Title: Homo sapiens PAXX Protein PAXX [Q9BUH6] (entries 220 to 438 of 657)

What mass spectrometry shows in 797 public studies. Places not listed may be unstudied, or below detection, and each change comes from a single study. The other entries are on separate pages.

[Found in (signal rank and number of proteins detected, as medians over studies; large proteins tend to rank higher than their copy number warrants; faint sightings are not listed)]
K562 cells  no. 2700 of 6900 (17 studies, middle half 2300 to 3200)
motor cortex  no. 1800 of 3000 (1 study)
adipose tissue mast cells  no. 1800 of 3000 (1 study)
brain  no. 2300 of 4900 (4 studies, 1700 to 2900)
AsPC-1 cells  no. 2400 of 5300 (2 studies, 2200 to 2600)
BT-549 cells  no. 2500 of 5900 (4 studies, 2000 to 4400)
RPE1 cells  no. 2000 of 3700 (2 studies, 1400 to 2500)
HaCaT cells  no. 2700 of 7100 (4 studies, 2400 to 3100)
SQ20B cells  no. 1900 of 3200 (1 study)
DKFZ-BT66 cells  no. 2500 of 5700 (1 study)
intestinal organoid monolayers (Homo sapiens with microbial community)  no. 2600 of 6300 (1 study)
colorectal tumor  no. 2300 of 5100 (4 studies, 1500 to 3900)
BE(2)-C cells  no. 2400 of 5400 (2 studies, 1800 to 3000)
HCT116 cells  no. 2600 of 6300 (21 studies, middle half 2000 to 3500)
HUVEC  no. 2900 of 7500 (4 studies, 2000 to 3600)
EBC-1 cells  no. 2300 of 5000 (2 studies, 1900 to 2800)
aortic endothelial cells  no. 3100 of 8600 (1 study)
endometrium  no. 2100 of 4000 (1 study)
prostate cancer cells  no. 3000 of 8400 (2 studies, 1500 to 4600)
AMO-1 cells  no. 2400 of 5300 (1 study)
MV4-11 cells  no. 2700 of 6300 (6 studies, 1300 to 3200)
fibroblasts (Homo sapiens with Murine respirovirus)  no. 2900 of 7300 (1 study)
substantia nigra  no. 2400 of 5200 (1 study)
peripheral blood leukemia cells  no. 2500 of 5600 (3 studies, 2400 to 3500)
MFM223 and MDA-MB-231 cells  no. 2800 of 6900 (1 study)
diffuse intrinsic pontine glioma cells  no. 2100 of 3800 (1 study)
lung endothelial cells  no. 3100 of 8500 (1 study)
kidney endothelial cells  no. 3100 of 8500 (1 study)
MDA-MB-231 cells  no. 2500 of 5700 (22 studies, middle half 2100 to 3500)
MM.1S cells  no. 2800 of 6900 (4 studies, 2300 to 4300)
CA1 region of hippocampus  no. 2500 of 5300 (1 study)
luminal progenitor cells  no. 2600 of 5800 (1 study)
ALL-SIL cells  no. 2000 of 3300 (1 study)
HK-2 cells (Homo sapiens with Severe acute respiratory syndrome coronavirus 2)  no. 2200 of 4300 (1 study)
Huh-7 Lunet cells  no. 1800 of 2700 (1 study)
RS4;11 cells  no. 2600 of 5800 (1 study)
MDA-MB-468 cells  no. 2700 of 6200 (4 studies, 1600 to 3400)
cardiac fibroblasts  no. 2200 of 3900 (1 study)
MOLM-13 cells  no. 2600 of 5800 (3 studies, 1300 to 3300)
EA.hy926 cells  no. 3000 of 7900 (2 studies, 2800 to 3300)
breast  no. 2800 of 6600 (2 studies, 2300 to 3300)
frontal lobe  no. 1900 of 3000 (1 study)
HMEC-1 cells  no. 2000 of 3300 (1 study)
pelvis  no. 2500 of 5400 (1 study)
patient-derived tumoroids  no. 2800 of 6600 (1 study)
iPSC-derived podocytes  no. 2000 of 3400 (1 study)
colon submucosa/wall  no. 1900 of 3000 (1 study)
RMG-1 cells  no. 1700 of 2500 (1 study)
PLB-985 cells  no. 2700 of 5900 (1 study)
ovarian carcinoma  no. 2300 of 4400 (1 study)
BT40 cells  no. 2400 of 4600 (1 study)
hepatocyte spheroids  no. 1900 of 3100 (1 study)
OCI-AML2 cells  no. 2500 of 5200 (2 studies, 2300 to 2800)
hepatocytes  no. 2100 of 3500 (5 studies, 1600 to 2900)
A549 cells (Homo sapiens with Influenza B virus)  no. 2500 of 5300 (1 study)
liver  no. 2400 of 4900 (13 studies, middle half 2200 to 3000)
JHOC-5 cells  no. 2900 of 6900 (2 studies, 2600 to 3200)
Ishikawa cells  no. 2600 of 5400 (2 studies)
pelvis bone marrow  no. 2600 of 5500 (1 study)
Ewing sarcoma xenograft tumors (Homo sapiens with Mus musculus)  no. 2600 of 5600 (1 study)
hematopoietic stem cells  no. 2100 of 3500 (1 study)
OVCAR-3 cells  no. 3300 of 8700 (2 studies, 2000 to 4500)
trophoblast stem cells  no. 2600 of 5200 (2 studies, 2200 to 2900)
OCI-AML5 cells  no. 2700 of 5900 (1 study)
HT-29 cells  no. 3200 of 8300 (4 studies, 2300 to 4000)
NCI-H929 cells  no. 3300 of 8500 (1 study)
tear fluid  no. 2000 of 3100 (2 studies, 1800 to 2100)
CD34+ bone marrow cells  no. 2300 of 4100 (1 study)
iPSC-derived macrophages  no. 3000 of 7200 (2 studies, 2400 to 3600)
kidney tubules  no. 2500 of 5000 (1 study)
articular chondrocytes  no. 3000 of 7200 (1 study)
cortical organoids  no. 2500 of 4800 (1 study)
SNU-423 cells  no. 2900 of 6600 (1 study)
trophectoderm-like cells  no. 3400 of 8600 (1 study)
LGG275 astrocytoma cells  no. 2600 of 5300 (1 study)
myocardium  no. 2800 of 6000 (1 study)
T-REx-293 cells  no. 3400 of 8900 (1 study)
endothelial colony forming cells  no. 3300 of 8300 (1 study)
A549-hACE2 cells (Homo sapiens with Severe acute respiratory syndrome coronavirus 2)  no. 3000 of 6700 (1 study)
right atrium  no. 2600 of 5200 (1 study)
brainstem organoids  no. 2000 of 3000 (1 study)
BJ-5ta cells  no. 2900 of 6400 (1 study)
HEK293T cells  no. 3000 of 6700 (22 studies, middle half 2300 to 3500)
pancreatic cancer cell lines  no. 2200 of 3500 (1 study)
A549-hACE2 cells  no. 3000 of 6700 (1 study)
UT-7 cells  no. 2800 of 5900 (1 study)
cardiac endothelial cells  no. 3300 of 8400 (1 study)
OE19 cells  no. 2100 of 3200 (1 study)
esophagus  no. 2800 of 5800 (3 studies, 2100 to 3600)
gastric cancer cell lines  no. 3200 of 7500 (1 study)
CaOV3 cells  no. 2600 of 5000 (1 study)
blood outgrowth endothelial cells  no. 3300 of 8300 (1 study)
skeletal muscle myotubes  no. 2100 of 3300 (1 study)
cholangiocytes  no. 3200 of 7500 (1 study)
glioblastoma stem cells  no. 2200 of 3400 (1 study)
nasal mucosa  no. 2300 of 4000 (1 study)
aortic valve  no. 2300 of 3800 (1 study)
MDA-MB-415 cells  no. 2400 of 4000 (1 study)
stem cell-derived cerebral organoids  no. 2800 of 5600 (1 study)
WM239A cells  no. 3200 of 7200 (1 study)
Kasumi-1 cells  no. 2700 of 5000 (2 studies, 2500 to 2800)
skin-derived mast cells  no. 2400 of 4100 (1 study)
white matter  no. 2700 of 5200 (2 studies, 1400 to 4000)
skin organoid epidermis  no. 3200 of 7100 (1 study)
A431 cells  no. 2900 of 6200 (2 studies, 2200 to 3700)
PNT1A cells  no. 2700 of 5300 (1 study)
pancreatic stellate cells  no. 2400 of 4200 (1 study)
macrophages  no. 2300 of 3900 (1 study)
SK-MEL-28 cells  no. 3900 of 11000 (1 study)
DLD-1 cells  no. 3100 of 6600 (5 studies, 2500 to 4000)
pluripotent stem cell-derived neurons  no. 2400 of 4100 (1 study)
OECM-1 cells  no. 3100 of 6700 (1 study)
U2OS cells  no. 3400 of 7800 (6 studies, 2800 to 5000)
cerebellum  no. 2300 of 3700 (1 study)
NCI-H1975 cells  no. 3400 of 7900 (1 study)
T2 cells  no. 2600 of 4700 (1 study)
A549 cells (Homo sapiens with Simian adenovirus Y25 with Severe acute respiratory syndrome coronavirus 2)  no. 3100 of 6400 (1 study)
hippocampus  no. 2800 of 5300 (1 study)
NCI-H2030 cells  no. 3000 of 6200 (1 study)
pancreatic cancer cells  no. 3200 of 7000 (2 studies, 2500 to 3900)
monocyte-derived mature dendritic cells (Homo sapiens with Human alphaherpesvirus 1)  no. 2400 of 3900 (1 study)
liver endothelial cells  no. 3500 of 8400 (1 study)
heart left ventricle  no. 2900 of 5600 (2 studies, 2100 to 3700)
monocyte-derived mature dendritic cells  no. 2400 of 3900 (1 study)
thoracic aorta  no. 3200 of 6800 (1 study)
LOUCY cells  no. 2300 of 3600 (1 study)
ileum  no. 2300 of 3500 (1 study)
HaCaT cells (Homo sapiens with Human alphaherpesvirus 1)  no. 2900 of 5800 (1 study)
iPSC-derived neuronal cells  no. 3400 of 7600 (1 study)
NB1 cells  no. 3500 of 8300 (2 studies, 2800 to 4300)
SH-SY5Y cells  no. 3500 of 8000 (10 studies, middle half 2900 to 4200)
oral squamous cell carcinoma  no. 2600 of 4600 (1 study)
metastatic pancreatic ductal adenocarcinoma tumor  no. 3300 of 7000 (1 study)
coronary artery smooth muscle cells  no. 2400 of 3600 (2 studies, 2200 to 2600)
MEG-01 cells  no. 3400 of 7300 (2 studies, 2400 to 4300)
iPSC-derived endothelial cells  no. 3200 of 6700 (1 study)
SCC61 cells  no. 2300 of 3300 (1 study)
MD55A3 cells  no. 3500 of 7700 (1 study)
prostate cancer organoids  no. 3300 of 7100 (1 study)
1321N1 cells  no. 4100 of 11000 (1 study)
monocyte-derived mature dendritic cells (Homo sapiens with Human alphaherpesvirus 2)  no. 2500 of 3900 (1 study)
SK-MEL-2 cells  no. 3200 of 6600 (1 study)
A375 cells  no. 3400 of 7400 (6 studies, 2800 to 5100)
T-ALL cells  no. 3400 of 7500 (1 study)
A549 cells (Homo sapiens with Influenza A virus)  no. 3300 of 7100 (4 studies, 2300 to 5100)
SW1990 cells  no. 3300 of 7000 (1 study)
HAP1 cells  no. 3400 of 7100 (9 studies, middle half 3100 to 4400)
NB4 cells  no. 3100 of 6000 (1 study)
kidney tubulointerstitium  no. 3300 of 6800 (1 study)
cardiac microtissue  no. 2300 of 3300 (1 study)
dental pulp stem cells  no. 2600 of 4400 (1 study)
OCI-AML3 cells  no. 3100 of 6000 (1 study)
glioma stem cells  no. 3700 of 8500 (2 studies, 3500 to 3900)
HGEK-16 gingival keratinocytes (Homo sapiens with Aggregatibacter aphrophilus)  no. 2300 of 3300 (1 study)
head and neck squamous cell carcinoma tumor  no. 3900 of 9200 (1 study)
Mono-Mac-6 cells  no. 3100 of 6000 (1 study)
A549 cells  no. 3500 of 7200 (19 studies, middle half 2700 to 3700)
mature monocyte-derived dendritic cells  no. 2500 of 3800 (1 study)
H441 cells  no. 3600 of 7600 (3 studies, 2000 to 4900)
cancer-associated fibroblasts  no. 3400 of 6700 (2 studies, 2400 to 4300)
OVCAR-8 cells  no. 3300 of 6300 (2 studies, 2900 to 3600)
LX-2 cells  no. 3500 of 7300 (2 studies, 2500 to 4500)
fibroblasts  no. 2800 of 4700 (3 studies, 2600 to 2900)
SD-1 cells  no. 3100 of 5700 (1 study)
SET-2 cells  no. 3200 of 5900 (1 study)
left ventricle  no. 3200 of 6200 (3 studies, 2400 to 4300)
HEL92.1.7 cells  no. 3200 of 5800 (1 study)
NCI-H292 cells  no. 3200 of 6000 (1 study)
OCI-Ly1 cells  no. 3700 of 7900 (1 study)
mature monocyte-derived dendritic cells (Homo sapiens with human herpesvirus 1)  no. 2600 of 3800 (1 study)
peripheral blood AML blasts  no. 3100 of 5500 (1 study)
brain microvascular endothelial cells  no. 3000 of 5300 (3 studies, 2600 to 3400)
neural stem cells  no. 3800 of 8400 (2 studies, 3500 to 4200)
liver spheroids  no. 3200 of 5900 (1 study)
U1 cells (Homo sapiens with Human immunodeficiency virus 1)  no. 3300 of 6400 (1 study)
LP-1 cells  no. 3800 of 8100 (1 study)
PANC-1 cells  no. 3500 of 7200 (4 studies, 2600 to 4100)
U937 cells  no. 3200 of 5800 (5 studies, 1700 to 3900)
colon cancer cells  no. 3300 of 6100 (1 study)
Panc 10.05 cells  no. 3100 of 5500 (1 study)
aortic smooth muscle cells  no. 3000 of 5300 (1 study)
ARPE-19 cells  no. 3800 of 8300 (1 study)
AC16 cells  no. 3400 of 6500 (2 studies, 2600 to 4200)
renal proximal tubular epithelial cells  no. 3700 of 7500 (1 study)
THP-1 cells (Homo sapiens with Semliki Forest virus)  no. 3000 of 4900 (1 study)
peripheral blood leukocytes  no. 2700 of 4100 (1 study)
kidney tubular epithelial cells  no. 4100 of 9200 (1 study)
Calu-3 cells (Homo sapiens with Severe acute respiratory syndrome coronavirus 2)  no. 3700 of 7500 (2 studies, 2500 to 4900)
Huh7 cells (Homo sapiens with Severe acute respiratory syndrome coronavirus 2)  no. 3300 of 5900 (2 studies, 1200 to 5300)
intermediate monocytes  no. 2700 of 4100 (1 study)
iPSC-derived cardiomyocytes  no. 3400 of 6400 (4 studies, 3100 to 3700)
KURAMOCHI cells  no. 3000 of 5100 (1 study)
neuroblastoma cells  no. 2600 of 3800 (1 study)
MM6 cells  no. 3300 of 5900 (1 study)
acute myeloid leukemia cells  no. 2800 of 4300 (1 study)
interventricular septum  no. 3200 of 5400 (1 study)
RC-K8 cells  no. 3800 of 7800 (1 study)
A2780 cells  no. 3800 of 7600 (2 studies, 3000 to 4500)
Hep3B2.1-7 cells  no. 3500 of 6600 (1 study)
CD4+ CAR-T cells  no. 3100 of 5100 (1 study)
HT-1080 cells  no. 3900 of 8200 (3 studies, 2300 to 4600)
ES-2 cells  no. 3000 of 4800 (1 study)
renal proximal tubular epithelial cells (Homo sapiens with BK polyomavirus)  no. 3800 of 7500 (1 study)
U-87 MG cells  no. 3900 of 7900 (2 studies, 3500 to 4300)
HepG2 cells  no. 3900 of 7800 (9 studies, middle half 2800 to 4000)
EOL-1 cells  no. 3400 of 5900 (1 study)
MCF10A cells  no. 3600 of 6800 (6 studies, 2200 to 4100)
craniopharyngioma  no. 3200 of 5300 (1 study)
urothelial cells  no. 3800 of 7500 (1 study)
mesenchymal stem cells  no. 3700 of 7200 (2 studies, 2900 to 4600)
pancreatic duct-like organoids  no. 2900 of 4200 (1 study)
TT cells  no. 4000 of 8100 (1 study)
ovarian clear cell carcinoma cells  no. 3500 of 6100 (1 study)
MelJuSo cells  no. 3700 of 6700 (1 study)
dermal microvascular endothelial cells  no. 3700 of 6700 (2 studies, 3500 to 3800)
SW480 cells  no. 4000 of 7900 (5 studies, 2000 to 5300)
induced pluripotent stem cells  no. 4000 of 7900 (7 studies, 3400 to 5000)
umbilical vein endothelial cells  no. 3500 of 5900 (3 studies, 2900 to 3700)
lentoid bodies  no. 4200 of 8700 (1 study)